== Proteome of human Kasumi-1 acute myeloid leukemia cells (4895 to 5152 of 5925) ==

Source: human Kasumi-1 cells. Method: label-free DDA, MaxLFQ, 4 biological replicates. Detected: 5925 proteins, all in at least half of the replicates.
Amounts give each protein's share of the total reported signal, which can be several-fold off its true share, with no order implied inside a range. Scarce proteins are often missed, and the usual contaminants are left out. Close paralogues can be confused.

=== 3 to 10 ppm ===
ACTR5
ADAP1
AGAP3
AGL
AIDA
AMFR
ANKRD54
ANLN
APOBR
ARK2N
ARL11
ARL14EP
ATAD3B
ATG13
ATP11B
ATPAF1
AVL9
BAP1
BCAS3
BCKDK
BET1
BLOC1S1
BLOC1S6
BLTP2
BLVRA
BNIP2
BORCS6
BRMS1
BUB1B
C18orf21
CACUL1
CARD19
CASP8AP2
CC2D1B
CCDC117
CCNL2
CENPM
CEP57
CHAC2
CLASRP
CLK1
CMC2
COMTD1
CRBN
CREB1/CREM
CRIP1
CRYL1
CYBRD1
CYP2S1
CYTH2
DAPK3
DCAF11
DCAF16
DDX11
DHX40
DMXL2
DOLPP1
DOT1L
DPH1
DVL2
E2F4
EHD4
EPM2AIP1
ERBIN
ESS2
EXD2
FAM133B/FAM133A
FARS2
FBXO30
GALNS
GALNT14
GINS2
GLMP
GNA11
GNE
GPATCH1
GPN3
GSTA2/GSTA1/GSTA3/…
GSTCD
GTSE1
HAUS3
HERC1
HERC5
HIF1AN
HPSE
ICAM1
ING1
IPO13
IQCB1
IRAK1
IRF2BPL
ISCA2
JUND
KDM5A
KLF16
KRIT1
LETMD1
LGALS8
LIG4
LPXN
LRCH1
LRMDA
LRRC57
LYRM4
MACO1
MAF1
MAN1A2
MAP4K5
MAPK9
MBIP
MED9
METTL5
MGA
MICOS10
MICU2
MIEN1
MINPP1
MMGT1
MOCS3
MPC2
MRPL28
MRPL41
MRPS18C
MSL2
MTMR12
MTMR3
MTMR6
MYADM
NAT14
NDUFA11
NEK6
NFATC3
NKIRAS2
NME4
NPC1
NUFIP1
NXT2
OTULINL
OXNAD1
PAG1
PAPOLG
PARL
PDCL
PDF
PDPK1/PDPK2P
PDSS2
PFKFB3
PIGO
PIK3C2B
PKN2
PLSCR1
POLR3B
PPP1R11
PROCR
PSMC3IP
PUDP
RAB33A
RAB38
RAD54L2
RALB
RARS2
RBBP9
RBMX2
RBMXL1
RELCH
RETREG3
RICTOR
RMDN3
RNF220
RPP14
RPP25
SASH3
SBF1
SDHAF4
SDSL
SENP1
SENP7
SEPHS2
SGF29
SGK3
SIKE1
SIRT5
SIRT6
SLC12A2
SLC12A9
SLC35F6
SLC7A6
SMYD2
SNX15
SORT1
SOS1
SP2
SPG11
SPINT2
SPNS1
SPRYD4
STAMBPL1
STX6
SUDS3
SURF1
SVIL
SYNRG
TAF1
TAF12
TAF5L
TAF8
TANK
TARBP1
TAX1BP3
TBC1D1
TCIRG1
TCP11L1
TEFM
THAP11
TIMM10B
TMEM223
TMUB1
TNRC6B
TOMM40L
TOP3A
TP53I3
TRERF1
TRIM71
TRMT10A
TRMT13
TSR2
TTC13
TTC19
TTC33
TTC39C
TWF1
TXNDC15
TXNIP
TYK2
TYSND1
TYW1/TYW1B
UBE2H
UBP1
UCKL1
UXS1
VAMP4
VPS35L
WDCP
WDR73
WDR83
XIAP
YIF1A
YJU2
YY1AP1
ZC3H7B
ZFC3H1
ZFPL1
ZFX/ZFY
ZFYVE1
ZMYND11
ZNF318
ZNF609
ZNFX1